**Rattus norvegicus Cadps (Calcium-dependent secretion activator 1)**

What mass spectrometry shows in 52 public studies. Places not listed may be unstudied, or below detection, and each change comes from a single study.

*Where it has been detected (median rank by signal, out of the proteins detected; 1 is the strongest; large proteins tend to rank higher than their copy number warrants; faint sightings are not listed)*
- lateral septum | #62 of 3800 (1 study)
- neurointermediate lobe of pituitary | #120 of 7400 (2 studies, 100 to 130)
- medial prefrontal cortex | #200 of 4500 (1 study)
- frontal cortex | #270 of 5800 (2 studies, 160 to 380)
- hippocampus | #230 of 4000 (11 studies, middle half 180 to 370)
- neocortex | #210 of 3300 (1 study)
- medial amygdala | #260 of 4500 (1 study)
- cortical neurons | #410 of 4700 (1 study)
- nucleus accumbens | #510 of 5900 (2 studies, 280 to 740)
- cerebellum molecular layer | #510 of 5100 (1 study)
- cerebellar white matter | #580 of 4900 (1 study)
- visual cortex | #390 of 1900 (1 study)
- brain | #480 of 2800 (7 studies, 150 to 1200)
- cultured neuronal cells | #780 of 6300 (1 study)
- retina | #260 of 690 (1 study)
- spinal cord | #760 of 5500 (4 studies, 450 to 1000)
- spinal dorsal horn | #490 of 1700 (1 study)
- trigeminal ganglion | #1000 of 4800 (1 study)
- cerebral cortex | #1100 of 3900 (1 study)
- PC12 cells | #1200 of 3600 (3 studies, 440 to 1400)
- INS-1E cells | #1800 of 6300 (2 studies, 1600 to 2000)
- INS-1 832/13 cells | #1500 of 3200 (1 study)
- primitive heart tube | #2800 of 7100 (1 study)
- left atrium | #3600 of 5600 (1 study)
- right ventricle | #3700 of 5300 (1 study)
- heart | #4100 of 6700 (1 study)
- right atrium | #3900 of 5700 (1 study)

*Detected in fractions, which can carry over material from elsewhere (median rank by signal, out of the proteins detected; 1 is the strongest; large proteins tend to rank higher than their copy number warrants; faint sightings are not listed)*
- prefrontal cortex, cytosol | #53 of 1200 (2 studies)
- prefrontal cortex, synaptosol | #73 of 850 (1 study)
- frontal cortex, synaptosomes | #220 of 6700 (1 study)
- hippocampus, synaptoneurosomes | #170 of 3800 (1 study)
- prefrontal cortex, synaptosomes | #150 of 1800 (1 study)
- prefrontal cortex, non-synaptic mitochondria | #120 of 960 (1 study)
- striatum, membranes | #360 of 2400 (1 study)
- cultured neuronal cells, culture medium | #540 of 2900 (1 study)
- INS-1E cells, cytoplasm | #1100 of 6800 (1 study)

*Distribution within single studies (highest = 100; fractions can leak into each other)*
- brain 100, lung 6, spleen 3
- fractions of INS-1E cells: cytoplasm 100, whole 40, membranes 5, nucleus 4

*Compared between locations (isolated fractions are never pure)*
- synaptic vesicle fraction vs synaptosome fraction — Rattus norvegicus brain — 18× lower (n=3)
- brain vs liver — Rattus norvegicus — quantified only in brain (n=3)
- cytoplasm vs total lysate — Rattus norvegicus INS-1E cells — 1.9× higher (n=3)
- membrane fraction vs total lysate — Rattus norvegicus INS-1E cells — 8.8× lower (n=3)
- nucleus vs total lysate — Rattus norvegicus INS-1E cells — 10× lower (n=3)
- liver vs brain — Rattus norvegicus — 8.7× lower (n=8, technical repeats)